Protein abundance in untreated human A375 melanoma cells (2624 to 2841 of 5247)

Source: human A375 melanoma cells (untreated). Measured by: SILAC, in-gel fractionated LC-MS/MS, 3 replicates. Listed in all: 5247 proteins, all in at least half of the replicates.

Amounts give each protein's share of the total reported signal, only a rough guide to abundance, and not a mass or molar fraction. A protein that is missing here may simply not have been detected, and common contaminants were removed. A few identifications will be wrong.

| rank | symbol | protein | share (ppm) |
| --- | --- | --- | --- |
| 2624 | NOA1 | Nitric oxide-associated protein 1 | 19 |
| 2625 | TEX10 | Testis-expressed protein 10 | 19 |
| 2626 | IPO8 | Importin-8 | 19 |
| 2627 | COMMD3-BMI1 | Polycomb complex protein BMI-1 | 19 |
| 2628 | L3HYPDH | Trans-3-hydroxy-L-proline dehydratase | 19 |
| 2629 | PTP4A1 | Protein tyrosine phosphatase type IVA 1 | 19 |
| 2630 | CYLD | Ubiquitin carboxyl-terminal hydrolase CYLD | 18 |
| 2631 | CDKN2AIPNL | CDKN2AIP N-terminal-like protein | 18 |
| 2632 | POGLUT1 | Protein O-glucosyltransferase 1 | 18 |
| 2633 | SELENOF | Selenoprotein F | 18 |
| 2634 | RLIG1 | RNA ligase 1 | 18 |
| 2635 | VARS2 | Valine--tRNA ligase, mitochondrial | 18 |
| 2636 | ARHGEF40 | Rho guanine nucleotide exchange factor 40 | 18 |
| 2637 | TANC1 | Protein TANC1 | 18 |
| 2638 | HAPLN1 | Hyaluronan and proteoglycan link protein 1 | 18 |
| 2639 | NAA20 | N-alpha-acetyltransferase 20 | 18 |
| 2640 | VPS26B | Vacuolar protein sorting-associated protein 26B | 18 |
| 2641 | DHRS7 | Dehydrogenase/reductase SDR family member 7 | 18 |
| 2642 | PNO1 | RNA-binding protein PNO1 | 18 |
| 2643 | UAP1L1 | UDP-N-acetylhexosamine pyrophosphorylase-like protein 1 | 18 |
| 2644 | ZC3H18 | Zinc finger CCCH domain-containing protein 18 | 18 |
| 2645 | EXOSC6 | Exosome complex component MTR3 | 18 |
| 2646 | FASTKD2 | FAST kinase domain-containing protein 2, mitochondrial | 18 |
| 2647 | DESI1 | Desumoylating isopeptidase 1 | 18 |
| 2648 | UACA | Uveal autoantigen with coiled-coil domains and ankyrin repeats | 18 |
| 2649 | LYRM4 | LYR motif-containing protein 4 | 18 |
| 2650 | CYP51A1 | Lanosterol 14-alpha demethylase | 18 |
| 2651 | ZC3H4 | Zinc finger CCCH domain-containing protein 4 | 18 |
| 2652 | RIOX2 | Ribosomal oxygenase 2 | 18 |
| 2653 | MPRIP | Myosin phosphatase Rho-interacting protein | 18 |
| 2654 | STAM2 | Signal transducing adapter molecule 2 | 18 |
| 2655 | MAVS | Mitochondrial antiviral-signaling protein | 18 |
| 2656 | CCDC93 | Coiled-coil domain-containing protein 93 | 18 |
| 2657 | THOC7 | THO complex subunit 7 | 18 |
| 2658 | EPS15 | Epidermal growth factor receptor substrate 15 | 18 |
| 2659 | RFC3 | Replication factor C subunit 3 | 18 |
| 2660 | NT5C2 | Cytosolic purine 5'-nucleotidase | 18 |
| 2661 | RABEP1 | Rab GTPase-binding effector protein 1 | 18 |
| 2662 | FIP1L1 | Pre-mRNA 3'-end-processing factor FIP1 | 18 |
| 2663 | PURB | Transcriptional regulator protein Pur-beta | 18 |
| 2664 | CD81 | CD81 antigen | 18 |
| 2665 | TLE3 | Transducin-like enhancer protein 3 | 18 |
| 2666 | NBAS | NBAS subunit of NRZ tethering complex | 18 |
| 2667 | TMX2 | Thioredoxin-related transmembrane protein 2 | 18 |
| 2668 | SEC61G | Protein transport protein Sec61 subunit gamma | 18 |
| 2669 | RAI14 | Ankycorbin | 18 |
| 2670 | KIF13B | Kinesin-like protein KIF13B | 18 |
| 2671 | BDH2 | Dehydrogenase/reductase SDR family member 6 | 18 |
| 2672 | MRPS33 | Small ribosomal subunit protein mS33 | 18 |
| 2673 | BUD23 | 18S rRNA (guanine-N(7))-methyltransferase | 18 |
| 2674 | NFU1 | NFU1 iron-sulfur cluster scaffold homolog, mitochondrial | 18 |
| 2675 | DPYSL5 | Dihydropyrimidinase-related protein 5 | 18 |
| 2676 | CCDC22 | Coiled-coil domain-containing protein 22 | 18 |
| 2677 | ISYNA1 | Inositol-3-phosphate synthase 1 | 18 |
| 2678 | THOC5 | THO complex subunit 5 | 18 |
| 2679 | AGO2 | Protein argonaute-2 | 18 |
| 2680 | TFCP2 | Alpha-globin transcription factor CP2 | 18 |
| 2681 | GALK2 | N-acetylgalactosamine kinase | 18 |
| 2682 | BRD4 | Bromodomain-containing protein 4 | 18 |
| 2683 | UBE2Q1 | Ubiquitin-conjugating enzyme E2 Q1 | 18 |
| 2684 | TAPBP | Tapasin | 18 |
| 2685 | PRPSAP1 | Phosphoribosyl pyrophosphate synthase-associated protein 1 | 18 |
| 2686 | FMR1 | Fragile X messenger ribonucleoprotein 1 | 18 |
| 2687 | ABCC1 | Multidrug resistance-associated protein 1 | 18 |
| 2688 | MAPRE2 | Microtubule-associated protein RP/EB family member 2 | 17 |
| 2689 | HEBP1 | Heme-binding protein 1 | 17 |
| 2690 | ASF1A | Histone chaperone ASF1A | 17 |
| 2691 | RNASEH2A | Ribonuclease H2 subunit A | 17 |
| 2692 | CNN2 | Calponin-2 | 17 |
| 2693 | GPC6 | Glypican-6 | 17 |
| 2694 | GTF3C4 | General transcription factor 3C polypeptide 4 | 17 |
| 2695 | CHD1L | Chromodomain-helicase-DNA-binding protein 1-like | 17 |
| 2696 | POLR1D | DNA-directed RNA polymerases I and III subunit RPAC2 | 17 |
| 2697 | TELO2 | Telomere length regulation protein TEL2 homolog | 17 |
| 2698 | SNTB2 | Beta-2-syntrophin | 17 |
| 2699 | WDR55 | WD repeat-containing protein 55 | 17 |
| 2700 | BROX | BRO1 domain-containing protein BROX | 17 |
| 2701 | GIGYF2 | GRB10-interacting GYF protein 2 | 17 |
| 2702 | PRKRA | Interferon-inducible double-stranded RNA-dependent protein kinase activator A | 17 |
| 2703 | LAMTOR3 | Ragulator complex protein LAMTOR3 | 17 |
| 2704 | JPT2 | Jupiter microtubule associated homolog 2 | 17 |
| 2705 | COMMD2 | COMM domain-containing protein 2 | 17 |
| 2706 | RBBP9 | Serine hydrolase RBBP9 | 17 |
| 2707 | LAS1L | Ribosomal biogenesis protein LAS1L | 17 |
| 2708 | UBFD1 | Ubiquitin domain-containing protein UBFD1 | 17 |
| 2709 | SETD7 | Histone-lysine N-methyltransferase SETD7 | 17 |
| 2710 | AP3S1 | AP-3 complex subunit sigma-1 | 17 |
| 2711 | MRPL50 | Large ribosomal subunit protein mL50 | 17 |
| 2712 | TRAF1 | TNF receptor-associated factor 1 | 17 |
| 2713 | LTN1 | E3 ubiquitin-protein ligase listerin | 17 |
| 2714 | UBXN6 | UBX domain-containing protein 6 | 17 |
| 2715 | CDC123 | Translation initiation factor eIF2 assembly protein | 17 |
| 2716 | FARP1 | FERM, ARHGEF and pleckstrin domain-containing protein 1 | 17 |
| 2717 | NDUFAF7 | Protein arginine methyltransferase NDUFAF7, mitochondrial | 17 |
| 2718 | MAP2K3 | Dual specificity mitogen-activated protein kinase kinase 3 | 17 |
| 2719 | AK3 | GTP:AMP phosphotransferase AK3, mitochondrial | 17 |
| 2720 | DRAP1 | Dr1-associated corepressor | 17 |
| 2721 | MIEN1 | Migration and invasion enhancer 1 | 17 |
| 2722 | PIK3C3 | Phosphatidylinositol 3-kinase catalytic subunit type 3 | 17 |
| 2723 | ALDH4A1 | Delta-1-pyrroline-5-carboxylate dehydrogenase, mitochondrial | 17 |
| 2724 | ARFGAP2 | ADP-ribosylation factor GTPase-activating protein 2 | 17 |
| 2725 | ACP2 | Lysosomal acid phosphatase | 17 |
| 2726 | CAST | Calpastatin | 17 |
| 2727 | ARAF | Serine/threonine-protein kinase A-Raf | 17 |
| 2728 | MCAM | Cell surface glycoprotein MUC18 | 17 |
| 2729 | PWP1 | Periodic tryptophan protein 1 homolog | 17 |
| 2730 | RAB32 | Ras-related protein Rab-32 | 17 |
| 2731 | KIF3A | Kinesin-like protein KIF3A | 17 |
| 2732 | CLPTM1L | Lipid scramblase CLPTM1L | 17 |
| 2733 | MRPS18A | Large ribosomal subunit protein mL66 | 17 |
| 2734 | HCCS | Holocytochrome c-type synthase | 17 |
| 2735 | AKAP8 | A-kinase anchor protein 8 | 17 |
| 2736 | KRI1 | Protein KRI1 homolog | 17 |
| 2737 | TNS3 | Tensin-3 | 17 |
| 2738 | LRATD2 | Protein LRATD2 | 17 |
| 2739 | TP53I3 | Quinone oxidoreductase PIG3 | 17 |
| 2740 | MED23 | Mediator of RNA polymerase II transcription subunit 23 | 17 |
| 2741 | VAC14 | Protein VAC14 homolog | 17 |
| 2742 | PITHD1 | PITH domain-containing protein 1 | 17 |
| 2743 | LZTFL1 | Leucine zipper transcription factor-like protein 1 | 17 |
| 2744 | FBXO22 | F-box only protein 22 | 17 |
| 2745 | RAB12 | Ras-related protein Rab-12 | 17 |
| 2746 | POLE3 | DNA polymerase epsilon subunit 3 | 17 |
| 2747 | CCS | Copper chaperone for superoxide dismutase | 16 |
| 2748 | CWF19L1 | CWF19-like protein 1 | 16 |
| 2749 | CRYAB | Alpha-crystallin B chain | 16 |
| 2750 | PHPT1 | 14 kDa phosphohistidine phosphatase | 16 |
| 2751 | HNRNPLL | Heterogeneous nuclear ribonucleoprotein L-like | 16 |
| 2752 | HIP1 | Huntingtin-interacting protein 1 | 16 |
| 2753 | POLR2C | DNA-directed RNA polymerase II subunit RPB3 | 16 |
| 2754 | C8orf33 | UPF0488 protein C8orf33 | 16 |
| 2755 | PHLDB1 | Pleckstrin homology-like domain family B member 1 | 16 |
| 2756 | FNTA | Protein farnesyltransferase/geranylgeranyltransferase type-1 subunit alpha | 16 |
| 2757 | GULP1 | PTB domain-containing engulfment adapter protein 1 | 16 |
| 2758 | HEXIM1 | Protein HEXIM1 | 16 |
| 2759 | GOPC | Golgi-associated PDZ and coiled-coil motif-containing protein | 16 |
| 2760 | YIPF5 | Protein YIPF5 | 16 |
| 2761 | GLRX | Glutaredoxin-1 | 16 |
| 2762 | PML | Protein PML | 16 |
| 2763 | NDUFB11 | NADH dehydrogenase [ubiquinone] 1 beta subcomplex subunit 11, mitochondrial | 16 |
| 2764 | GNPNAT1 | Glucosamine 6-phosphate N-acetyltransferase | 16 |
| 2765 | CASK | Peripheral plasma membrane protein CASK | 16 |
| 2766 | THG1L | Probable tRNA(His) guanylyltransferase | 16 |
| 2767 | EXOC2 | Exocyst complex component 2 | 16 |
| 2768 | CDK18 | Cyclin-dependent kinase 18 | 16 |
| 2769 | MDN1 | Midasin | 16 |
| 2770 | IRF2BP2 | Interferon regulatory factor 2-binding protein 2 | 16 |
| 2771 | LRRFIP2 | Leucine-rich repeat flightless-interacting protein 2 | 16 |
| 2772 | GHITM | Growth hormone-inducible transmembrane protein | 16 |
| 2773 | RWDD4 | RWD domain-containing protein 4 | 16 |
| 2774 | VPS35L | VPS35 endosomal protein-sorting factor-like | 16 |
| 2775 | TMEM97 | Sigma intracellular receptor 2 | 16 |
| 2776 | GPX4 | Phospholipid hydroperoxide glutathione peroxidase GPX4 | 16 |
| 2777 | TMA16 | Translation machinery-associated protein 16 | 16 |
| 2778 | MRPL53 | Large ribosomal subunit protein mL53 | 16 |
| 2779 | MVD | Diphosphomevalonate decarboxylase | 16 |
| 2780 | LSS | Lanosterol synthase | 16 |
| 2781 | GPT2 | Alanine aminotransferase 2 | 16 |
| 2782 | FRMD4A | FERM domain-containing protein 4A | 16 |
| 2783 | COG7 | Conserved oligomeric Golgi complex subunit 7 | 16 |
| 2784 | RBM26 | RNA-binding protein 26 | 16 |
| 2785 | H0YC42 | Tumor protein D52 | 16 |
| 2786 | SCO2 | Protein SCO2 homolog, mitochondrial | 16 |
| 2787 | NUDT19 | Acyl-coenzyme A diphosphatase NUDT19 | 16 |
| 2788 | AKAP8L | A-kinase anchor protein 8-like | 16 |
| 2789 | SH3BP1 | SH3 domain-binding protein 1 | 16 |
| 2790 | MMUT | Methylmalonyl-CoA mutase, mitochondrial | 16 |
| 2791 | EMC4 | ER membrane protein complex subunit 4 | 16 |
| 2792 | ZBTB8OS | Protein archease | 16 |
| 2793 | COQ6 | Ubiquinone biosynthesis monooxygenase COQ6, mitochondrial | 16 |
| 2794 | TRMT6 | tRNA (adenine(58)-N(1))-methyltransferase non-catalytic subunit TRM6 | 16 |
| 2795 | TCIRG1 | V-type proton ATPase 116 kDa subunit a 3 | 16 |
| 2796 | COPS7A | COP9 signalosome complex subunit 7a | 16 |
| 2797 | GAS7 | Growth arrest-specific protein 7 | 16 |
| 2798 | NIPBL | Nipped-B-like protein | 16 |
| 2799 | FKBP15 | FK506-binding protein 15 | 16 |
| 2800 | CPT1A | Carnitine O-palmitoyltransferase 1, liver isoform | 16 |
| 2801 | MPG | DNA-3-methyladenine glycosylase | 15 |
| 2802 | RNASEH2C | Ribonuclease H2 subunit C | 15 |
| 2803 | PTK7 | Inactive tyrosine-protein kinase 7 | 15 |
| 2804 | MIA2 | Melanoma inhibitory activity protein 2 | 15 |
| 2805 | CNOT3 | CCR4-NOT transcription complex subunit 3 | 15 |
| 2806 | NUP43 | Nucleoporin Nup43 | 15 |
| 2807 | TIMM10 | Mitochondrial import inner membrane translocase subunit Tim10 | 15 |
| 2808 | RPP38 | Ribonuclease P protein subunit p38 | 15 |
| 2809 | ACSF3 | Malonate--CoA ligase ACSF3, mitochondrial | 15 |
| 2810 | DUS3L | tRNA-dihydrouridine(47) synthase [NAD(P)(+)]-like | 15 |
| 2811 | NOP56 | Nucleolar protein 56 | 15 |
| 2812 | ASCC2 | Activating signal cointegrator 1 complex subunit 2 | 15 |
| 2813 | CCDC134 | Coiled-coil domain-containing protein 134 | 15 |
| 2814 | TIMP1 | Metalloproteinase inhibitor 1 | 15 |
| 2815 | SRPK2 | SRSF protein kinase 2 | 15 |
| 2816 | EPDR1 | Mammalian ependymin-related protein 1 | 15 |
| 2817 | BET1L | BET1-like protein | 15 |
| 2818 | PPP6R3 | Serine/threonine-protein phosphatase 6 regulatory subunit 3 | 15 |
| 2819 | OTUD6B | Deubiquitinase OTUD6B | 15 |
| 2820 | NRP1 | Neuropilin-1 | 15 |
| 2821 | PIP4K2A | Phosphatidylinositol 5-phosphate 4-kinase type-2 alpha | 15 |
| 2822 | AFAP1 | Actin filament-associated protein 1 | 15 |
| 2823 | STK39 | STE20/SPS1-related proline-alanine-rich protein kinase | 15 |
| 2824 | HSD17B11 | Estradiol 17-beta-dehydrogenase 11 | 15 |
| 2825 | NFIC | Nuclear factor 1 C-type | 15 |
| 2826 | NPTN | Neuroplastin | 15 |
| 2827 | ASPSCR1 | Tether containing UBX domain for GLUT4 | 15 |
| 2828 | NT5C | 5'(3')-deoxyribonucleotidase, cytosolic type | 15 |
| 2829 | MGME1 | Mitochondrial genome maintenance exonuclease 1 | 15 |
| 2830 | MMGT1 | ER membrane protein complex subunit 5 | 15 |
| 2831 | POLR1G | DNA-directed RNA polymerase I subunit RPA34 | 15 |
| 2832 | SEC11C | Signal peptidase complex catalytic subunit SEC11C | 15 |
| 2833 | YIF1A | Protein YIF1A | 15 |
| 2834 | RBM33 | RNA-binding protein 33 | 15 |
| 2835 | GINS4 | DNA replication complex GINS protein SLD5 | 15 |
| 2836 | MFF | Mitochondrial fission factor | 15 |
| 2837 | SNF8 | Vacuolar-sorting protein SNF8 | 15 |
| 2838 | LRRC57 | Leucine-rich repeat-containing protein 57 | 15 |
| 2839 | PEX11B | Peroxisomal membrane protein 11B | 15 |
| 2840 | MED1 | Mediator of RNA polymerase II transcription subunit 1 | 15 |
| 2841 | ENY2 | Transcription and mRNA export factor ENY2 | 15 |